Apoptosis inhibitor 5 (Api5) in Mus musculus [O35841] (entries 1 to 219 of 439)

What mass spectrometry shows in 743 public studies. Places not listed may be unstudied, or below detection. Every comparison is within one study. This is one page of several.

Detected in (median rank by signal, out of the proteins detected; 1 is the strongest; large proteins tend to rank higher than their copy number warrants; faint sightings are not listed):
• mini-oocytes — #36 of 6000 (1 study)
• full-grown oocytes — #110 of 4200 (1 study)
• lung adenocarcinoma cells — #290 of 5500 (1 study)
• round spermatids — #300 of 6100 (2 studies, 240 to 360)
• spermatocytes — #330 of 7000 (1 study)
• bone marrow inflammatory monocytes — #340 of 6700 (1 study)
• MIN6 cells — #400 of 8300 (1 study)
• forebrain excitatory neurons — #310 of 4700 (1 study)
• spleen B cells — #360 of 5900 (2 studies, 340 to 370)
• activated B cells — #420 of 7800 (2 studies, 390 to 450)
• spinal cord stem cell cultures — #340 of 4900 (1 study)
• BMA3.1A7 cells — #360 of 5500 (1 study)
• spinal cord neural stem cells — #360 of 5400 (1 study)
• spermatogonia — #380 of 5900 (2 studies, 360 to 400)
• KPK cells — #310 of 3700 (1 study)
• bone marrow pro/pre-B cells — #330 of 4200 (1 study)
• B cells — #400 of 6000 (3 studies, 310 to 570)
• KP-1 cells — #310 of 3600 (1 study)
• naive CD4+ T cells — #310 of 3500 (4 studies, 160 to 470)
• neuroblastoma tumor — #480 of 8200 (2 studies, 440 to 520)
• hepatoma cells — #500 of 8600 (1 study)
• spinal cord macrophages — #500 of 8400 (1 study)
• IMG microglial cells — #490 of 7700 (2 studies, 470 to 520)
• CGR8 cells — #440 of 6000 (1 study)
• B16-F10 cells — #490 of 7400 (1 study)
• neocortex — #410 of 5100 (1 study)
• neural retina — #460 of 6200 (2 studies, 390 to 530)
• Hoxb8 progenitor cells — #400 of 4800 (1 study)
• rod photoreceptors — #190 of 1100 (1 study)
• marginal zone B cells — #410 of 4900 (1 study)
• embryo head — #510 of 7400 (1 study)
• splenic marginal zone B cells — #420 of 4900 (1 study)
• preMegE bone marrow progenitors — #380 of 4200 (1 study)
• head — #460 of 5800 (1 study)
• cortical neurons (Mus musculus with West Nile virus) — #420 of 4800 (1 study)
• LLC cells — #450 of 5500 (1 study)
• leukemia stem cells — #480 of 6100 (2 studies, 470 to 490)
• embryonic cerebral cortex — #480 of 6200 (2 studies, 390 to 570)
• pluripotent stem cells — #530 of 7000 (1 study)
• blood progenitor cells — #580 of 8300 (1 study)
• CD4+ T cells — #520 of 6100 (9 studies, middle half 480 to 580)
• ML-1 cells — #560 of 7000 (1 study)
• preCFU-E bone marrow progenitors — #450 of 4400 (1 study)
• T cells — #480 of 5100 (4 studies, 230 to 1200)
• liver endothelial cells — #440 of 4100 (1 study)
• CD8+ T cells — #550 of 6500 (15 studies, middle half 490 to 650)
• liver sinusoidal endothelial cells — #560 of 6500 (1 study)
• T-cell blasts — #450 of 4100 (1 study)
• tenocytes — #550 of 6200 (1 study)
• mast cells — #580 of 6600 (1 study)
• AML cells — #530 of 5600 (1 study)
• fetal liver HSPCs — #440 of 3800 (1 study)
• glomeruli — #710 of 9700 (1 study)
• embryonic stem cells — #510 of 4900 (26 studies, middle half 470 to 620)
• muscle stem cells — #560 of 5900 (2 studies, 410 to 700)
• activated splenocytes — #520 of 5000 (1 study)
• dendritic cells — #170 of 560 (1 study)
• B16 cells — #550 of 5600 (1 study)
• immortalized macrophages — #520 of 4900 (1 study)
• gastruloids — #530 of 5000 (1 study)
• J774A.1 cells — #580 of 5900 (1 study)
• Neuro-2a cells — #540 of 5200 (4 studies, 480 to 780)
• Th17 cells — #510 of 4600 (2 studies, 440 to 580)
• thymus — #670 of 7800 (3 studies, 500 to 1100)
• bone marrow — #600 of 6200 (3 studies, 580 to 630)
• bEnd.3 cells — #560 of 5300 (2 studies, 460 to 650)
• blastocyst — #500 of 4300 (4 studies, 340 to 620)
• fibroblasts — #610 of 6400 (2 studies, 580 to 650)
• iKras PDAC cells — #560 of 5100 (1 study)
• spleen — #620 of 6300 (12 studies, middle half 550 to 720)
• neural progenitor cells — #380 of 2400 (3 studies, 260 to 550)
• cortical cultures — #520 of 4200 (1 study)
• LM3 cells — #600 of 5800 (1 study)
• orthotopic ovarian tumor — #250 of 930 (1 study)
• pre-B cells — #440 of 3000 (2 studies, 430 to 450)
• MEF cells — #580 of 5100 (1 study)
• NSC-34 cells — #640 of 6300 (1 study)
• BV-2 cells — #630 of 6000 (5 studies, 430 to 840)
• lineage-negative bone marrow cells — #520 of 4000 (1 study)
• microglia — #620 of 5600 (10 studies, middle half 450 to 920)
• Ba/F3 cells — #580 of 4900 (3 studies, 440 to 950)
• cortical cultures (Mus musculus with Human alphaherpesvirus 1) — #530 of 4100 (1 study)
• mIMCD-3 cells — #590 of 5100 (2 studies, 470 to 710)
• bone marrow monocytes — #530 of 4100 (1 study)
• somites — #730 of 7500 (1 study)
• skin fibroblasts — #620 of 5400 (1 study)
• naive CD8+ T cells — #580 of 4700 (2 studies, 500 to 660)
• retinal progenitor cells — #580 of 4700 (1 study)
• monocytic MDSCs — #370 of 1900 (1 study)
• anterior presomitic mesoderm — #740 of 7500 (1 study)
• cytotoxic T cells — #720 of 6600 (5 studies, 580 to 910)
• MutuDC cells — #720 of 6400 (1 study)
• posterior presomitic mesoderm — #780 of 7400 (1 study)
• testis — #680 of 5500 (8 studies, middle half 530 to 860)
• ovary — #770 of 6900 (2 studies, 690 to 840)
• retina — #510 of 3000 (16 studies, middle half 450 to 540)
• inhibitory forebrain neurons — #570 of 3800 (1 study)
• lymph node T cells — #780 of 7000 (1 study)
• natural killer cells — #630 of 4600 (2 studies, 550 to 720)
• dorsal root ganglion macrophages — #400 of 1900 (1 study)
• RAW264.7 cells — #660 of 4900 (5 studies, 200 to 1400)
• glomerular endothelial cells — #600 of 4000 (1 study)
• spleen T cells — #540 of 3300 (1 study)
• CLU177 cells — #610 of 4100 (1 study)
• peritoneal exudate cells — #660 of 4700 (1 study)
• pancreatic islets — #740 of 5900 (5 studies, 570 to 1200)
• bone marrow neutrophils — #590 of 3700 (4 studies, 540 to 700)
• dentate gyrus granule cell layer — #590 of 3700 (1 study)
• small intestine — #750 of 6000 (2 studies, 520 to 980)
• calvaria — #660 of 4600 (1 study)
• N9 microglia — #790 of 6300 (1 study)
• cardiac outflow tract — #790 of 6200 (1 study)
• cone photoreceptors — #340 of 1100 (1 study)
• lung neutrophils — #640 of 4000 (2 studies, 600 to 680)
• forearm bone — #820 of 6400 (1 study)
• kidney glomerulus — #960 of 8800 (1 study)
• peripheral nerve — #560 of 2900 (1 study)
• femur — #820 of 6200 (1 study)
• lung tumor — #740 of 5000 (2 studies, 670 to 810)
• AML12 cells — #670 of 4100 (3 studies, 640 to 820)
• CT26 cells — #480 of 2100 (1 study)
• neural stem cells — #630 of 3600 (4 studies, 260 to 820)
• large intestine — #910 of 7300 (1 study)
• Th2 cells — #900 of 7200 (2 studies, 380 to 1400)
• Pfa1 cells — #680 of 4100 (1 study)
• tail tendon — #520 of 2300 (1 study)
• stomach — #960 of 7700 (3 studies, 920 to 1300)
• C2C12 cells — #860 of 6100 (2 studies, 850 to 870)
• colon epithelial cells — #770 of 4700 (5 studies, 560 to 1500)
• activated T cells — #540 of 2300 (1 study)
• intestinal epithelial cells — #990 of 7300 (1 study)
• kidney medullary cells — #750 of 4200 (1 study)
• forebrain — #1000 of 7600 (1 study)
• splenic CD4+ T cells — #480 of 1700 (1 study)
• pelvis — #920 of 6100 (1 study)
• embryonic fibroblasts — #820 of 4800 (26 studies, middle half 640 to 1100)
• preosteoclasts — #880 of 5600 (1 study)
• jejunum — #800 of 4500 (4 studies, 600 to 2700)
• mesangial cells — #700 of 3500 (1 study)
• GT1-7 cells — #730 of 3700 (1 study)
• muscle satellite cells — #620 of 2700 (1 study)
• paw skin — #1000 of 6900 (2 studies, 780 to 1200)
• cortical thymic epithelial cells — #660 of 2900 (1 study)
• immortalized bone marrow-derived macrophages — #810 of 4400 (5 studies, 460 to 2100)
• ileum — #760 of 3800 (2 studies, 490 to 1000)
• splenic red pulp macrophages — #980 of 6400 (1 study)
• γδT17 cells — #960 of 6100 (1 study)
• forepaw — #720 of 3500 (1 study)
• hematopoietic progenitor cells — #1000 of 6600 (1 study)
• NIH-3T3 cells — #840 of 4600 (8 studies, middle half 770 to 950)
• hematopoietic stem cells — #490 of 1500 (3 studies, 330 to 660)
• dorsal root ganglion — #1100 of 7900 (3 studies, 1000 to 1700)
• lung fibroblasts — #1100 of 7100 (1 study)
• NCU10K cells — #750 of 3600 (1 study)
• induced regulatory T cells — #770 of 3800 (1 study)
• MPC3 cells — #640 of 2500 (1 study)
• 3T3-L1 adipocytes — #690 of 3000 (1 study)
• small cell lung cancer cells — #960 of 5700 (1 study)
• mammary tumor cells — #670 of 2800 (2 studies, 660 to 680)
• MH22a cells — #1000 of 6300 (1 study)
• primary myoblasts — #910 of 5000 (2 studies, 800 to 1000)
• peritoneal macrophages — #1100 of 6800 (1 study)
• Pfa1 embryonic fibroblasts — #560 of 1900 (1 study)
• blood basophils — #780 of 3700 (1 study)
• pancreatic cancer organoids — #930 of 5100 (1 study)
• thoracic aorta — #1200 of 7900 (1 study)
• intestinal organoids — #900 of 4600 (3 studies, 810 to 1000)
• Hoxb8-derived macrophages — #960 of 5100 (2 studies, 890 to 1000)
• E0771 cells — #1000 of 6000 (1 study)
• primary neurons — #1300 of 9200 (1 study)
• granulosa cells — #760 of 3200 (1 study)
• podocytes — #990 of 5500 (2 studies, 940 to 1000)
• Hoxb8-derived neutrophils — #840 of 3900 (1 study)
• cortical projection neurons — #520 of 1400 (1 study)
• Hoxb8-FL cells — #700 of 2600 (1 study)
• alveolar type 2 cells — #840 of 3700 (1 study)
• Hepa 1-6 cells — #1100 of 6100 (2 studies, 1000 to 1100)
• morula — #790 of 3300 (3 studies, 760 to 1000)
• alveolar macrophages — #880 of 4000 (1 study)
• cultured microglia — #1200 of 7000 (1 study)
• cancer-associated fibroblasts — #1000 of 5500 (1 study)
• bone marrow-derived macrophages — #1000 of 5100 (11 studies, middle half 840 to 1100)
• sublingual gland — #880 of 3900 (1 study)
• distal colon — #1100 of 6000 (1 study)
• back skin — #880 of 3600 (1 study)
• glomerulus — #950 of 4200 (5 studies, 870 to 1800)
• midbrain — #1000 of 5100 (1 study)
• Paneth cells — #1000 of 4600 (1 study)
• colon epithelium (Mus musculus with Citrobacter rodentium) — #1200 of 6300 (1 study)
• embryo — #1100 of 5400 (2 studies, 480 to 1800)
• intestine — #1200 of 6000 (4 studies, 560 to 1600)
• proximal colon — #1200 of 5900 (1 study)
• cerebellum — #1000 of 4500 (10 studies, middle half 790 to 1100)
• peritoneal mast cells — #1100 of 4700 (1 study)
• macrophages — #1200 of 5500 (2 studies, 930 to 1400)
• RAW264.7 cells (Mus musculus with Streptococcus suis) — #830 of 2800 (1 study)
• lung — #1200 of 5400 (20 studies, middle half 940 to 1500)
• LSK hematopoietic stem and progenitor cells — #620 of 1500 (1 study)
• Paneth cells (Mus musculus with Salmonella enterica) — #1100 of 4600 (1 study)
• lens — #890 of 3100 (2 studies, 790 to 980)
• sciatic nerve — #1200 of 5500 (6 studies, 770 to 2900)
• pancreatic cancer cells — #1400 of 7100 (1 study)
• osteoclasts — #950 of 3400 (1 study)
• cortico-hippocampal neurons — #1000 of 3800 (1 study)
• brain endothelial cells — #1100 of 4300 (5 studies, 950 to 1200)
• hippocampal CA pyramidal cell layer — #1000 of 3800 (1 study)
• adipose tissue — #1300 of 6500 (1 study)
• gastric epithelial cells — #1100 of 4400 (1 study)
• cardiac endothelial cells — #770 of 2100 (1 study)
• late 2-cell embryo — #1200 of 5200 (2 studies)
• activated CD4+ T cells — #1200 of 4600 (2 studies, 1000 to 1300)
• astrocytes — #1400 of 6800 (2 studies)
• calvarial osteoblasts — #1200 of 4800 (1 study)
• cortical astrocytes — #1400 of 6500 (1 study)
• pancreatic epithelial cells — #1300 of 5400 (1 study)
• colon crypt stem cells — #710 of 1600 (1 study)
• cortical neurons — #1300 of 5200 (8 studies, middle half 990 to 1400)
• synovial fluid cells — #1000 of 3100 (1 study)
• submandibular gland — #1100 of 3900 (1 study)